Title: Arsenite methyltransferase (zgc:153372), Danio rerio

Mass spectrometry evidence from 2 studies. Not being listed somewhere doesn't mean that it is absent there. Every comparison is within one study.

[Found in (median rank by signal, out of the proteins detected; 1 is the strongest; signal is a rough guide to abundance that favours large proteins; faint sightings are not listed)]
- liver; #1400 of 5200 (1 study)
- ventricle; #2200 of 5000 (1 study)
- atrium; #2700 of 5300 (1 study)